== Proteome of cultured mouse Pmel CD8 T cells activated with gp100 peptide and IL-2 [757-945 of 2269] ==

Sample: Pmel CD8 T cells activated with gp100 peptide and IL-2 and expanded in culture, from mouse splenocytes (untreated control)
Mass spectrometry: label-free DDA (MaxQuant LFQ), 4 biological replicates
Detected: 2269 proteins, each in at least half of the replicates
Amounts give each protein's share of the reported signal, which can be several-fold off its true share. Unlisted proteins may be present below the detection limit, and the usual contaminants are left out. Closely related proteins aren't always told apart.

rank	symbol	protein name	share (%)	found in
757	Pdcd6	Programmed cell death protein 6	0.02	4/4
758	Lsm3	U6 snRNA-associated Sm-like protein LSm3	0.02	4/4
759	Ppp5c	Serine/threonine-protein phosphatase 5	0.02	4/4
760	Lnpep	Leucyl-cystinyl aminopeptidase	0.02	4/4
761	Sfxn1	Sideroflexin-1	0.02	4/4
762	Tapbp	Tapasin	0.02	4/4
763	Twf2	Twinfilin-2	0.02	4/4
764	Cpne1	Copine-1	0.02	4/4
765	Etfb	Electron transfer flavoprotein subunit beta	0.019	4/4
766	Chd4	Chromodomain-helicase-DNA-binding protein 4	0.019	4/4
767	Hnrnpll	Heterogeneous nuclear ribonucleoprotein L-like	0.019	4/4
768	Slc16a3	Monocarboxylate transporter 4	0.019	4/4
769	Tomm20	Mitochondrial import receptor subunit TOM20 homolog	0.019	4/4
770	Hcls1	Hematopoietic lineage cell-specific protein	0.019	4/4
771	Dld	Dihydrolipoyl dehydrogenase, mitochondrial	0.019	4/4
772	Ddb1	DNA damage-binding protein 1	0.019	4/4
773	Dhx8	ATP-dependent RNA helicase DHX8	0.019	4/4
774	Psmd5	26S proteasome non-ATPase regulatory subunit 5	0.019	4/4
775	Aldh18a1	Delta-1-pyrroline-5-carboxylate synthase	0.019	4/4
776	Zap70	Tyrosine-protein kinase ZAP-70	0.019	4/4
777	Atp2a2	Sarcoplasmic/endoplasmic reticulum calcium ATPase 2	0.019	4/4
778	Pfas	Phosphoribosylformylglycinamidine synthase	0.019	4/4
779	G6pdx/G6pd2	Glucose-6-phosphate 1-dehydrogenase X	0.019	4/4
780	Ptpn1	Tyrosine-protein phosphatase non-receptor type 1	0.019	4/4
781	Bcas2	Pre-mRNA-splicing factor SPF27	0.019	4/4
782	Kcnab2	Voltage-gated potassium channel subunit beta-2	0.019	4/4
783	Lsm2	U6 snRNA-associated Sm-like protein LSm2	0.019	4/4
784	Naxe	NAD(P)H-hydrate epimerase	0.019	4/4
785	Dpp3	Dipeptidyl peptidase 3	0.019	4/4
786	Ap2a1	AP-2 complex subunit alpha-1	0.019	4/4
787	Glo1	Lactoylglutathione lyase	0.019	4/4
788	Tsnax	Translin-associated protein X	0.019	4/4
789	Dynlrb1	Dynein light chain roadblock-type 1	0.019	4/4
790	Pdcl3	Phosducin-like protein 3	0.019	4/4
791	Mars1	Methionine--tRNA ligase, cytoplasmic	0.019	4/4
792	Rfc4	Replication factor C subunit 4	0.019	4/4
793	Elmo1	Engulfment and cell motility protein 1	0.019	4/4
794	Pgrmc1	Membrane-associated progesterone receptor component 1	0.019	4/4
795	Rpa1	Replication protein A 70 kDa DNA-binding subunit	0.019	4/4
796	Atp6v1g1	V-type proton ATPase subunit G 1	0.019	4/4
797	Pygb	Glycogen phosphorylase, brain form	0.019	4/4
798	H1-4	Histone H1.4	0.018	4/4
799	Srp14	Signal recognition particle 14 kDa protein	0.018	4/4
800	Snrpd2	Small nuclear ribonucleoprotein Sm D2	0.018	4/4
801	P4ha1	Prolyl 4-hydroxylase subunit alpha-1	0.018	4/4
802	Degs1	Sphingolipid delta(4)-desaturase DES1	0.018	4/4
803	Acat2	Acetyl-CoA acetyltransferase, cytosolic	0.018	4/4
804	Ipo7	Importin-7	0.018	4/4
805	Fam162a	Protein FAM162A	0.018	4/4
806	Rangap1	Ran GTPase-activating protein 1	0.018	4/4
807	Farsa	Phenylalanine--tRNA ligase alpha subunit	0.018	4/4
808	Pafah1b2	Platelet-activating factor acetylhydrolase IB subunit alpha2	0.018	4/4
809	Sf3b1	Splicing factor 3B subunit 1	0.018	4/4
810	Copg1	Coatomer subunit gamma-1	0.018	4/4
811	Rbm14	RNA-binding protein 14	0.018	4/4
812	Ppp2r2a	Serine/threonine-protein phosphatase 2A 55 kDa regulatory subunit B alpha isoform	0.018	4/4
813	Cdv3	Protein CDV3	0.018	4/4
814	Hsd17b10	3-hydroxyacyl-CoA dehydrogenase type-2	0.018	4/4
815	Ufm1	Ubiquitin-fold modifier 1	0.018	4/4
816	Mbnl1/Mbnl2	Muscleblind-like protein 1	0.018	4/4
817	Dnm2	Dynamin-2	0.018	4/4
818	Tap1	Antigen peptide transporter 1	0.018	4/4
819	Isyna1	Inositol-3-phosphate synthase 1	0.018	4/4
820	Cstf2/Cstf2t	Cleavage stimulation factor subunit 2	0.018	4/4
821	Arcn1	Coatomer subunit delta	0.018	4/4
822	Psmb6	Proteasome subunit beta type-6	0.018	4/4
823	Tpd52l2	Tumor protein D54	0.018	4/4
824	Dnmt1	DNA (cytosine-5)-methyltransferase 1	0.018	4/4
825	Ptbp3	Polypyrimidine tract-binding protein 3	0.018	4/4
826	Srp68	Signal recognition particle subunit SRP68	0.018	4/4
827	Impdh1	Inosine-5'-monophosphate dehydrogenase 1	0.018	4/4
828	Glipr2	Golgi-associated plant pathogenesis-related protein 1	0.018	4/4
829	Atp6v1a	V-type proton ATPase catalytic subunit A	0.018	4/4
830	Rbpj	Recombining binding protein suppressor of hairless	0.018	4/4
831	Cyb5r3	NADH-cytochrome b5 reductase 3	0.018	4/4
832	Vps35	Vacuolar protein sorting-associated protein 35	0.017	4/4
833	Uqcrc2	Cytochrome b-c1 complex subunit 2, mitochondrial	0.017	4/4
834	Mta2	Metastasis-associated protein MTA2	0.017	4/4
835	Lrpprc	Leucine-rich PPR motif-containing protein, mitochondrial	0.017	4/4
836	Yars1	Tyrosine--tRNA ligase, cytoplasmic	0.017	4/4
837	Tomm22	Mitochondrial import receptor subunit TOM22 homolog	0.017	4/4
838	Flna	Filamin-A	0.017	4/4
839	Msh6	DNA mismatch repair protein Msh6	0.017	4/4
840	Ehd1	EH domain-containing protein 1	0.017	4/4
841	Smarcc1	SWI/SNF complex subunit SMARCC1	0.017	4/4
842	Atp5mk	ATP synthase F(0) complex subunit k, mitochondrial	0.017	4/4
843	Srrt	Serrate RNA effector molecule homolog	0.017	4/4
844	Arf5	ADP-ribosylation factor 5	0.017	4/4
845	Hat1	Histone acetyltransferase type B catalytic subunit	0.017	4/4
846	Cmpk1	UMP-CMP kinase	0.017	4/4
847	Pdlim1	PDZ and LIM domain protein 1	0.017	4/4
848	Ddx19a	ATP-dependent RNA helicase DDX19A	0.017	4/4
849	Napa	Alpha-soluble NSF attachment protein	0.017	4/4
850	Smc4	Structural maintenance of chromosomes protein 4	0.017	4/4
851	Cd8b	T-cell surface glycoprotein CD8 beta chain	0.017	4/4
852	Dlst	Dihydrolipoyllysine-residue succinyltransferase component of 2-oxoglutarate dehydrogenase complex, mitochondrial	0.017	4/4
853	Tpp2	Tripeptidyl-peptidase 2	0.017	4/4
854	Qars1	Glutamine--tRNA ligase	0.017	4/4
855	Bag6	Large proline-rich protein BAG6	0.017	4/4
856	Sil1	Nucleotide exchange factor SIL1	0.017	4/4
857	Uggt1	UDP-glucose:glycoprotein glucosyltransferase 1	0.017	4/4
858	Grk2	Beta-adrenergic receptor kinase 1	0.017	4/4
859	Pfdn5	Prefoldin subunit 5	0.016	4/4
860	Rcc1	Regulator of chromosome condensation	0.016	4/4
861	Map3k1	Mitogen-activated protein kinase kinase kinase 1	0.016	3/4
862	Wdr43	WD repeat-containing protein 43	0.016	4/4
863	Pitpna	Phosphatidylinositol transfer protein alpha isoform	0.016	4/4
864	Dctn2	Dynactin subunit 2	0.016	4/4
865	Snrnp40	U5 small nuclear ribonucleoprotein 40 kDa protein	0.016	4/4
866	Copa	Coatomer subunit alpha	0.016	4/4
867	Ilf2	Interleukin enhancer-binding factor 2	0.016	4/4
868	Slc25a12	Electrogenic aspartate/glutamate antiporter SLC25A12, mitochondrial	0.016	4/4
869	Myg1	MYG1 exonuclease	0.016	4/4
870	Cnpy2	Protein canopy homolog 2	0.016	4/4
871	Hadha	Trifunctional enzyme subunit alpha, mitochondrial	0.016	4/4
872	Cycs	Cytochrome c, somatic	0.016	4/4
873	Anxa7	Annexin A7	0.016	4/4
874	Mtrex	Exosome RNA helicase MTR4	0.016	4/4
875	Snx1	Sorting nexin-1	0.016	4/4
876	Cops2	COP9 signalosome complex subunit 2	0.016	4/4
877	Usp47	Ubiquitin carboxyl-terminal hydrolase 47	0.016	4/4
878	Adprh	ADP-ribosylhydrolase ARH1	0.016	4/4
879	Nup93	Nuclear pore complex protein Nup93	0.016	4/4
880	Prpf31	U4/U6 small nuclear ribonucleoprotein Prp31	0.016	4/4
881	Dlat	Dihydrolipoyllysine-residue acetyltransferase component of pyruvate dehydrogenase complex, mitochondrial	0.016	4/4
882	Eif4e	Eukaryotic translation initiation factor 4E	0.016	4/4
883	Msh2	DNA mismatch repair protein Msh2	0.016	4/4
884	Ube2k	Ubiquitin-conjugating enzyme E2 K	0.016	4/4
885	Ewsr1	RNA-binding protein EWS	0.016	4/4
886	Tpr	Nucleoprotein TPR	0.016	4/4
887	Snrpa	U1 small nuclear ribonucleoprotein A	0.016	4/4
888	Nop56	Nucleolar protein 56	0.016	4/4
889	Npepps	Puromycin-sensitive aminopeptidase	0.016	4/4
890	Rad23b	UV excision repair protein RAD23 homolog B	0.015	4/4
891	Diaph1	Protein diaphanous homolog 1	0.015	4/4
892	Rab14	Ras-related protein Rab-14	0.015	4/4
893	Nup62	Nuclear pore glycoprotein p62	0.015	4/4
894	Stxbp2	Syntaxin-binding protein 2	0.015	4/4
895	Nol6	Nucleolar protein 6	0.015	4/4
896	Sucla2	Succinate--CoA ligase [ADP-forming] subunit beta, mitochondrial	0.015	4/4
897	Uqcrc1	Cytochrome b-c1 complex subunit 1, mitochondrial	0.015	4/4
898	Sptbn1	Spectrin beta chain, non-erythrocytic 1	0.015	4/4
899	Ncapd2	Condensin complex subunit 1	0.015	4/4
900	Srp54	Signal recognition particle subunit SRP54	0.015	4/4
901	Nudcd2	NudC domain-containing protein 2	0.015	4/4
902	Plin3	Perilipin-3	0.015	4/4
903	S100a10	Protein S100-A10	0.015	4/4
904	Csde1	Cold shock domain-containing protein E1	0.015	4/4
905	Blvra	Biliverdin reductase A	0.015	4/4
906	Sting1	Stimulator of interferon genes protein	0.015	4/4
907	Actn1	Alpha-actinin-1	0.015	4/4
908	Xpnpep1	Xaa-Pro aminopeptidase 1	0.015	4/4
909	Scp2	Sterol carrier protein 2	0.015	4/4
910	Hmox2	Heme oxygenase 2	0.015	4/4
911	Sh2d1a	SH2 domain-containing protein 1A	0.015	4/4
912	H1-5	Histone H1.5	0.015	4/4
913	Hdgfl2	Hepatoma-derived growth factor-related protein 2	0.015	4/4
914	Was	Actin nucleation-promoting factor WAS	0.015	4/4
915	Pold2	DNA polymerase delta subunit 2	0.015	4/4
916	Skic8	Superkiller complex protein 8	0.015	4/4
917	Tomm70	Mitochondrial import receptor subunit TOM70	0.015	4/4
918	Sf3b4	Splicing factor 3B subunit 4	0.015	4/4
919	Irf3	Interferon regulatory factor 3	0.015	4/4
920	Psmg3	Proteasome assembly chaperone 3	0.015	3/4
921	Stk4/Stk3	Serine/threonine-protein kinase 4	0.015	4/4
922	Smc3	Structural maintenance of chromosomes protein 3	0.015	4/4
923	Tcof1	Treacle protein	0.015	4/4
924	Sumo1	Small ubiquitin-related modifier 1	0.015	4/4
925	Impa2	Inositol monophosphatase 2	0.015	4/4
926	Txndc17	Thioredoxin domain-containing protein 17	0.015	4/4
927	Srrm2	Serine/arginine repetitive matrix protein 2	0.015	4/4
928	Wdr77	Methylosome protein WDR77	0.015	4/4
929	Psmb7	Proteasome subunit beta type-7	0.015	4/4
930	Ube2m	NEDD8-conjugating enzyme Ubc12	0.015	4/4
931	Nherf1	Na(+)/H(+) exchange regulatory cofactor NHE-RF1	0.014	4/4
932	Ap1b1	AP-1 complex subunit beta-1	0.014	4/4
933	Grwd1	Glutamate-rich WD repeat-containing protein 1	0.014	4/4
934	Aqr	RNA helicase aquarius	0.014	4/4
935	Timm50	Mitochondrial import inner membrane translocase subunit TIM50	0.014	4/4
936	Pgls	6-phosphogluconolactonase	0.014	4/4
937	Ogdh	2-oxoglutarate dehydrogenase complex component E1	0.014	4/4
938	Sfxn3	Sideroflexin-3	0.014	4/4
939	Tbl3	Transducin beta-like protein 3	0.014	4/4
940	Lcp2	Lymphocyte cytosolic protein 2	0.014	4/4
941	Pdcd4	Programmed cell death protein 4	0.014	4/4
942	Tap2	Antigen peptide transporter 2	0.014	4/4
943	Ptpa	Serine/threonine-protein phosphatase 2A activator	0.014	4/4
944	Rpl26	Large ribosomal subunit protein uL24	0.014	4/4
945	H2-Ab1	H-2 class II histocompatibility antigen, A beta chain	0.014	4/4